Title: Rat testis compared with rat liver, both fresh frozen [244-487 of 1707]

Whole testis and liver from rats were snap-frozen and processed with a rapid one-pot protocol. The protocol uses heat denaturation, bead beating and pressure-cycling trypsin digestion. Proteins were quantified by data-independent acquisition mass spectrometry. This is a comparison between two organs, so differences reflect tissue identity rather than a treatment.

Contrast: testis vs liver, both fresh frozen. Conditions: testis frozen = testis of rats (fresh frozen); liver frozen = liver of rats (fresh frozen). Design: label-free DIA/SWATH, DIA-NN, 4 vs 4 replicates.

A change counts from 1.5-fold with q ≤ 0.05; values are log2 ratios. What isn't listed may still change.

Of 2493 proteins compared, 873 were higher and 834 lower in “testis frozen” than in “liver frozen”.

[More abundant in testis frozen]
* Ddah2 (Putative hydrolase DDAH2) — +3.3, 4/4 agree
* Sh3glb1 (Endophilin-B1) — +3.2, 4/4 agree
* Ywhaq (14-3-3 protein theta) — +3.2, 4/4 agree
* Lancl1 (Glutathione S-transferase LANCL1) — +3.2, 4/4 agree
* Emb (Embigin) — +3.1, 4/4 agree
* S100a6 (Protein S100-A6) — +3.1, 4/4 agree
* Abcb6 (ATP-binding cassette sub-family B member 6) — +3.1, 4/4 agree
* Slc27a1 (Long-chain fatty acid transport protein 1) — +3.1, 4/4 agree
* Bag6 (Large proline-rich protein BAG6) — +3.0, 4/4 agree
* Nenf (Neudesin) — +3.0, 4/4 agree
* Gpd2 (Glycerol-3-phosphate dehydrogenase, mitochondrial) — +3.0, 4/4 agree
* Ppp5c (Serine/threonine-protein phosphatase 5) — +3.0, 4/4 agree
* Fxr1 (RNA-binding protein FXR1) — +3.0, 4/4 agree
* Mapk3 (Mitogen-activated protein kinase 3) — +2.9, 4/4 agree
* Ilf3 (Interleukin enhancer-binding factor 3) — +2.9, 4/4 agree
* Dpep1 (Dipeptidase 1) — +2.9, 4/4 agree
* Xpnpep1 (Xaa-Pro aminopeptidase 1) — +2.9, 4/4 agree
* Dynll1/Dynll2 (Dynein light chain 1, cytoplasmic) — +2.9, 4/4 agree
* Usp7 (Ubiquitin carboxyl-terminal hydrolase 7) — +2.9, 4/4 agree
* Acot7 (Cytosolic acyl coenzyme A thioester hydrolase) — +2.9, 4/4 agree
* Ruvbl1 (RuvB-like 1) — +2.9, 4/4 agree
* Prelp (Prolargin) — +2.9, 4/4 agree
* Cul3 (Cullin-3) — +2.9, 4/4 agree
* Mapre3 (Microtubule-associated protein RP/EB family member 3) — +2.8, 4/4 agree
* Hsp90aa1 (Heat shock protein HSP 90-alpha) — +2.8, 4/4 agree
* Tbcel (Tubulin-specific chaperone cofactor E-like protein) — +2.7, 4/4 agree
* Gsk3a (Glycogen synthase kinase-3 alpha) — +2.7, 4/4 agree
* Sil1 (Nucleotide exchange factor SIL1) — +2.7, 4/4 agree
* Creld2 (Protein disulfide isomerase Creld2) — +2.7, 4/4 agree
* Aldoa (Fructose-bisphosphate aldolase A) — +2.7, 4/4 agree
* Map1lc3b/Map1lc3a (Microtubule-associated protein 1 light chain 3 beta) — +2.7, 4/4 agree
* Csnk1a1 (Casein kinase I isoform alpha) — +2.7, 4/4 agree
* Armt1 (Damage-control phosphatase ARMT1) — +2.7, 4/4 agree
* Nae1 (NEDD8-activating enzyme E1 regulatory subunit) — +2.7, 4/4 agree
* Anxa2 (Annexin A2) — +2.7, 4/4 agree
* Clu (Clusterin) — +2.7, 4/4 agree
* Calm1/Calm2/Calm3 (Calmodulin-1) — +2.7, 4/4 agree
* Gmps (GMP synthase [glutamine-hydrolyzing]) — +2.6, 4/4 agree
* Uba3 (NEDD8-activating enzyme E1 catalytic subunit) — +2.6, 4/4 agree
* Pcmt1 (Protein-L-isoaspartate(D-aspartate) O-methyltransferase) — +2.6, 4/4 agree
* Hmox2 (Heme oxygenase 2) — +2.6, 4/4 agree
* Rab13 (Ras-related protein Rab-13) — +2.6, 4/4 agree
* Ppp1r7 (Protein phosphatase 1 regulatory subunit 7) — +2.6, 4/4 agree
* Lamb2 (Laminin subunit beta-2) — +2.6, 4/4 agree
* Nup50 (Nuclear pore complex protein Nup50) — +2.6, 4/4 agree
* Sugt1 (Protein SGT1 homolog) — +2.6, 4/4 agree
* Tpp2 (Tripeptidyl-peptidase 2) — +2.6, 4/4 agree
* Dctn1 (Dynactin subunit 1) — +2.6, 4/4 agree
* Pafah1b2 (Platelet-activating factor acetylhydrolase IB subunit alpha2) — +2.6, 4/4 agree
* Ywhaz (14-3-3 protein zeta/delta) — +2.6, 4/4 agree
* Ppme1 (Protein phosphatase methylesterase 1) — +2.5, 4/4 agree
* Lum (Lumican) — +2.5, 4/4 agree
* Akap12 (A-kinase anchor protein 12) — +2.5, 4/4 agree
* Vdac2 (Non-selective voltage-gated ion channel VDAC2) — +2.5, 4/4 agree
* Nt5c3b (7-methylguanosine phosphate-specific 5'-nucleotidase) — +2.5, 4/4 agree
* Crat (Carnitine O-acetyltransferase) — +2.5, 4/4 agree
* Mapre1 (Microtubule-associated protein RP/EB family member 1) — +2.5, 4/4 agree
* Lgals3 (Galectin-3) — +2.5, 4/4 agree
* Hnrnph1 (Heterogeneous nuclear ribonucleoprotein H) — +2.5, 4/4 agree
* Sparc (SPARC) — +2.5, 4/4 agree
* Glrx3 (Glutaredoxin-3) — +2.4, 4/4 agree

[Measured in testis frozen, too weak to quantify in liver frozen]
* Rbm3 (RNA-binding protein 3) — 4/4 replicates
* Abhd10 (Palmitoyl-protein thioesterase ABHD10, mitochondrial) — 4/4 replicates
* Mgat4d (Alpha-1,3-mannosyl-glycoprotein 4-beta-N-acetylglucosaminyltransferase-like protein MGAT4D) — 4/4 replicates
* Q66H24 (Uncharacterized protein C9orf40 homolog) — 4/4 replicates
* Vsig1 (V-set and immunoglobulin domain-containing protein 1) — 4/4 replicates
* Spesp1 (Sperm equatorial segment protein 1) — 4/4 replicates
* Cyb5r1 (NADH-cytochrome b5 reductase 1) — 4/4 replicates
* Cadm1 (Cell adhesion molecule 1) — 4/4 replicates
* Cst8 (Cystatin-8) — 4/4 replicates
* T-enol (Putative protein T-ENOL) — 4/4 replicates
* Aldh1a2 (Retinal dehydrogenase 2) — 4/4 replicates
* Tekt2 (Tektin-2) — 4/4 replicates
* Adissp (Adipose-secreted signaling protein) — 4/4 replicates
* Dynlt1 (Dynein light chain Tctex-type 1) — 4/4 replicates
* Ube2d2b (Ubiquitin-conjugating enzyme E2 D2B) — 4/4 replicates
* Srsf9 (Serine/arginine-rich splicing factor 9) — 4/4 replicates
* Cimip2a (Ciliary microtubule inner protein 2A) — 4/4 replicates
* Fkbp6 (Inactive peptidyl-prolyl cis-trans isomerase FKBP6) — 4/4 replicates
* Kif3c (Kinesin-like protein KIF3C) — 4/4 replicates
* Zmynd10 (Zinc finger MYND domain-containing protein 10) — 4/4 replicates
* Acr (Acrosin) — 4/4 replicates
* Knstrn (Small kinetochore-associated protein) — 4/4 replicates
* Dnm3 (Dynamin-3) — 4/4 replicates
* Saxo4 (Stabilizer of axonemal microtubules 4) — 4/4 replicates
* Ccin (Calicin) — 4/4 replicates
* Cav1 (Caveolin-1) — 4/4 replicates
* Adam2 (Disintegrin and metalloproteinase domain-containing protein 2) — 4/4 replicates
* Adad1 (Adenosine deaminase domain-containing protein 1) — 4/4 replicates
* Lyar (Cell growth-regulating nucleolar protein) — 4/4 replicates
* Unc119 (Protein unc-119 homolog A) — 4/4 replicates
* Pla2g6 (85/88 kDa calcium-independent phospholipase A2) — 4/4 replicates
* Acot1 (Acyl-coenzyme A thioesterase 1) — 4/4 replicates
* Fhl1 (Four and a half LIM domains protein 1) — 4/4 replicates
* Lyzl4 (Lysozyme-like protein 4) — 4/4 replicates
* S100b (Protein S100-B) — 4/4 replicates
* Dcx (Neuronal migration protein doublecortin) — 4/4 replicates
* Mt3 (Metallothionein-3) — 4/4 replicates
* Tekt4 (Tektin-4) — 4/4 replicates
* Zp3r (Zona pellucida sperm-binding protein 3 receptor) — 4/4 replicates
* Q4KLZ4 (Uncharacterized protein C12orf60 homolog) — 4/4 replicates
* Q6AYN3 (Uncharacterized protein C10orf62 homolog) — 4/4 replicates
* Fyttd1 (UAP56-interacting factor) — 4/4 replicates
* Hk2 (Hexokinase-2) — 4/4 replicates
* Them4 (Acyl-coenzyme A thioesterase THEM4) — 4/4 replicates
* Dpcd (Protein DPCD) — 4/4 replicates
* Nid1 (Nidogen-1) — 4/4 replicates
* Dnal1 (Dynein axonemal light chain 1) — 4/4 replicates
* Cdk5rap2 (CDK5 regulatory subunit-associated protein 2) — 4/4 replicates
* Arl2bp (ADP-ribosylation factor-like protein 2-binding protein) — 4/4 replicates
* Sh3kbp1 (SH3 domain-containing kinase-binding protein 1) — 4/4 replicates
* Fam221b (Protein FAM221B) — 4/4 replicates
* Entpd2 (Ectonucleoside triphosphate diphosphohydrolase 2) — 4/4 replicates
* Syce1 (Synaptonemal complex central element protein 1) — 4/4 replicates
* Atp1a4 (Sodium/potassium-transporting ATPase subunit alpha-4) — 4/4 replicates
* Hdgfl3 (Hepatoma-derived growth factor-related protein 3) — 4/4 replicates
* Cpt1b (Carnitine O-palmitoyltransferase 1, muscle isoform) — 4/4 replicates
* Camk2d (Calcium/calmodulin-dependent protein kinase type II subunit delta) — 4/4 replicates
* Fscb (Fibrous sheath CABYR-binding protein) — 4/4 replicates
* Sycp3 (Synaptonemal complex protein 3) — 4/4 replicates
* Eln (Elastin) — 4/4 replicates
* Scrn1 (Secernin-1) — 4/4 replicates

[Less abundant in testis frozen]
* Etfb (Electron transfer flavoprotein subunit beta) — -3.7, 4/4 agree
* Apcs (Serum amyloid P-component) — -3.7, 4/4 agree
* Bbox1 (Gamma-butyrobetaine dioxygenase) — -3.7, 3/3 agree
* As3mt (Arsenite methyltransferase) — -3.7, 2/2 agree
* Got2 (Aspartate aminotransferase, mitochondrial) — -3.7, 4/4 agree
* Rida (2-iminobutanoate/2-iminopropanoate deaminase) — -3.6, 4/4 agree
* Acox1 (Peroxisomal acyl-coenzyme A oxidase 1) — -3.6, 4/4 agree
* Etfa (Electron transfer flavoprotein subunit alpha, mitochondrial) — -3.6, 4/4 agree
* Gcsh (Glycine cleavage system H protein, mitochondrial) — -3.6, 4/4 agree
* Acadvl (Very long-chain specific acyl-CoA dehydrogenase, mitochondrial) — -3.6, 4/4 agree
* Aldh6a1 (Methylmalonate-semialdehyde/malonate-semialdehyde dehydrogenase [acylating], mitochondrial) — -3.5, 4/4 agree
* Ass1 (Argininosuccinate synthase) — -3.5, 4/4 agree
* Acadl (Long-chain specific acyl-CoA dehydrogenase, mitochondrial) — -3.5, 4/4 agree
* Acaa1a (3-ketoacyl-CoA thiolase A, peroxisomal) — -3.5, 4/4 agree
* Maob (Amine oxidase [flavin-containing] B) — -3.5, 4/4 agree
* Acaa1b/Acaa1a (3-ketoacyl-CoA thiolase B, peroxisomal) — -3.5, 4/4 agree
* Ctsc (Dipeptidyl peptidase 1) — -3.5, 4/4 agree
* Bckdha (2-oxoisovalerate dehydrogenase subunit alpha, mitochondrial) — -3.4, 4/4 agree
* Scp2 (Sterol carrier protein 2) — -3.4, 4/4 agree
* Gsta1/Gsta2 (Glutathione S-transferase alpha-1) — -3.4, 4/4 agree
* Coq8a (Atypical kinase COQ8A, mitochondrial) — -3.4, 4/4 agree
* Sult1a1 (Sulfotransferase 1A1) — -3.4, 4/4 agree
* Ndrg2 (Protein NDRG2) — -3.4, 4/4 agree
* Pon2 (Serum paraoxonase/arylesterase 2) — -3.4, 4/4 agree
* Echdc3 (Enoyl-CoA hydratase domain-containing protein 3, mitochondrial) — -3.4, 4/4 agree
* Asl (Argininosuccinate lyase) — -3.3, 4/4 agree
* Sardh (Sarcosine dehydrogenase, mitochondrial) — -3.3, 4/4 agree
* Idh1 (Isocitrate dehydrogenase [NADP] cytoplasmic) — -3.3, 4/4 agree
* Gusb (Beta-glucuronidase) — -3.3, 4/4 agree
* Lifr (Leukemia inhibitory factor receptor) — -3.3, 2/2 agree
* Pah (Phenylalanine-4-hydroxylase) — -3.3, 4/4 agree
* Aass (Alpha-aminoadipic semialdehyde synthase, mitochondrial) — -3.2, 4/4 agree
* Dpyd (Dihydropyrimidine dehydrogenase [NADP(+)]) — -3.2, 4/4 agree
* Smpdl3a (Cyclic GMP-AMP phosphodiesterase SMPDL3A) — -3.2, 2/2 agree
* Tfr2 (Transferrin receptor protein 2) — -3.2, 2/2 agree
* Bckdhb (2-oxoisovalerate dehydrogenase subunit beta, mitochondrial) — -3.2, 4/4 agree
* Tpmt (Thiopurine S-methyltransferase) — -3.1, 4/4 agree
* Cyp27a1 (Sterol 26-hydroxylase, mitochondrial) — -3.1, 4/4 agree
* Echs1 (Enoyl-CoA hydratase, mitochondrial) — -3.1, 4/4 agree
* Msra (Mitochondrial peptide methionine sulfoxide reductase) — -3.1, 4/4 agree
* Alcam (CD166 antigen) — -3.1, 2/2 agree
* Steap4 (Metalloreductase STEAP4) — -3.1, 2/2 agree
* Pgm1 (Phosphoglucomutase-1) — -3.1, 4/4 agree
* Mpst (3-mercaptopyruvate sulfurtransferase) — -3.1, 4/4 agree
* Apmap (Adipocyte plasma membrane-associated protein) — -3.0, 4/4 agree
* Acot2 (Acyl-coenzyme A thioesterase 2, mitochondrial) — -3.0, 4/4 agree
* Pdha1 (Pyruvate dehydrogenase E1 component subunit alpha, somatic form, mitochondrial) — -3.0, 4/4 agree
* Anxa3 (Annexin A3) — -3.0, 4/4 agree
* Ctsz (Cathepsin Z) — -3.0, 3/3 agree
* Rmdn2 (Regulator of microtubule dynamics protein 2) — -3.0, 4/4 agree
* Ddt (D-dopachrome decarboxylase) — -3.0, 4/4 agree
* Aacs (Acetoacetyl-CoA synthetase) — -3.0, 4/4 agree
* Acy1a (Aminoacylase-1A) — -3.0, 4/4 agree
* Acsf2 (Medium-chain acyl-CoA ligase ACSF2, mitochondrial) — -3.0, 4/4 agree
* Aldh7a1 (Alpha-aminoadipic semialdehyde dehydrogenase) — -2.9, 4/4 agree
* Hspb8 (Heat shock protein beta-8) — -2.9, 2/2 agree
* Aox1 (Aldehyde oxidase 1) — -2.9, 4/4 agree
* Glrx (Glutaredoxin-1) — -2.9, 4/4 agree
* Hdlbp (Vigilin) — -2.9, 4/4 agree
* Crip2 (Cysteine-rich protein 2) — -2.9, 4/4 agree
* Ssr4 (Translocon-associated protein subunit delta) — -2.9, 4/4 agree

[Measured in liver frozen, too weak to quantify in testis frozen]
* Sult1c2a (Sulfotransferase 1C2A) — 4/4 replicates
* Ugt2b17 (UDP-glucuronosyltransferase 2B17) — 4/4 replicates
* Iyd (Iodotyrosine deiodinase 1) — 4/4 replicates
* Cyp4f1 (Cytochrome P450 4F1) — 4/4 replicates
* Thrsp (Thyroid hormone-inducible hepatic protein) — 4/4 replicates
* Fcgr2 (Low affinity immunoglobulin gamma Fc region receptor II) — 4/4 replicates
* St6gal1 (Beta-galactoside alpha-2,6-sialyltransferase 1) — 4/4 replicates
* Cyp2c55 (Cytochrome P450 2C55) — 4/4 replicates
* Gck (Hexokinase-4) — 4/4 replicates
* Tdo2 (Tryptophan 2,3-dioxygenase) — 4/4 replicates
* Gys2 (Glycogen [starch] synthase, liver) — 4/4 replicates
* Pigr (Polymeric immunoglobulin receptor) — 4/4 replicates
* Nf2 (Merlin) — 4/4 replicates
* Mbl2 (Mannose-binding protein C) — 4/4 replicates
* Enpp1 (Ectonucleotide pyrophosphatase/phosphodiesterase family member 1) — 4/4 replicates
* Shfl (Shiftless antiviral inhibitor of ribosomal frameshifting protein homolog) — 4/4 replicates
* Lgals9 (Galectin-9) — 4/4 replicates
* Lrrc14 (Leucine-rich repeat-containing protein 14) — 4/4 replicates
* Nxpe4 (NXPE family member 4) — 4/4 replicates
* Adh4 (All-trans-retinol dehydrogenase [NAD(+)] ADH4) — 4/4 replicates
* Sult1c2 (Sulfotransferase 1C2) — 4/4 replicates
* Casp3 (Caspase-3) — 4/4 replicates
* Ggcx (Vitamin K-dependent gamma-carboxylase) — 4/4 replicates
* S100a9 (Protein S100-A9) — 4/4 replicates
* Oas1a (2'-5'-oligoadenylate synthase 1A) — 4/4 replicates
* Abcc6 (ATP-binding cassette sub-family C member 6) — 4/4 replicates
* Ca5a (Carbonic anhydrase 5A, mitochondrial) — 4/4 replicates
* Nat8 (N-acetyltransferase 8) — 4/4 replicates
* Ido2 (Indoleamine 2,3-dioxygenase 2) — 4/4 replicates
* Igbp1 (Immunoglobulin-binding protein 1) — 4/4 replicates
* Slc6a13 (Sodium- and chloride-dependent GABA transporter 2) — 4/4 replicates
* Xpnpep2 (Xaa-Pro aminopeptidase 2) — 4/4 replicates
* Slc25a42 (Mitochondrial coenzyme A transporter SLC25A42) — 4/4 replicates
* Casp6 (Caspase-6) — 4/4 replicates
* F10 (Coagulation factor X) — 4/4 replicates
* Gchfr (GTP cyclohydrolase 1 feedback regulatory protein) — 4/4 replicates
* Gjb1 (Gap junction beta-1 protein) — 4/4 replicates
* Pxmp2 (Peroxisomal membrane protein 2) — 4/4 replicates
* Slc20a2 (Sodium-dependent phosphate transporter 2) — 4/4 replicates
* Slco1a4 (Solute carrier organic anion transporter family member 1A4) — 4/4 replicates
* Ugt1a5 (UDP-glucuronosyltransferase 1A5) — 4/4 replicates
* Scd1 (Acyl-CoA desaturase 1) — 4/4 replicates
* Dao (D-amino-acid oxidase) — 4/4 replicates
* Pfkfb1 (6-phosphofructo-2-kinase/fructose-2,6-bisphosphatase 1) — 4/4 replicates
* Dnajc12 (DnaJ homolog subfamily C member 12) — 4/4 replicates
* Cyp4v2 (Cytochrome P450 4V2) — 4/4 replicates
* Ebp (3-beta-hydroxysteroid-Delta(8),Delta(7)-isomerase) — 4/4 replicates
* Hpgds (Hematopoietic prostaglandin D synthase) — 4/4 replicates
* Sqle (Squalene monooxygenase) — 4/4 replicates
* Slco1a1 (Solute carrier organic anion transporter family member 1A1) — 4/4 replicates
* Cdh1 (Cadherin-1) — 4/4 replicates
* Cyp4a10 (Cytochrome P450 4A10) — 4/4 replicates
* Slc28a1 (Sodium/nucleoside cotransporter 1) — 4/4 replicates
* Cldn3 (Claudin-3) — 4/4 replicates
* Sugct (Succinyl-CoA:glutarate CoA-transferase) — 4/4 replicates
* Prkaa2 (5'-AMP-activated protein kinase catalytic subunit alpha-2) — 4/4 replicates
* Fgl1 (Fibrinogen-like protein 1) — 4/4 replicates
* Bcar1 (Breast cancer anti-estrogen resistance protein 1) — 4/4 replicates
* Clec4f (C-type lectin domain family 4 member F) — 4/4 replicates
* Gale (UDP-glucose 4-epimerase) — 4/4 replicates
* Palmd (Palmdelphin) — 4/4 replicates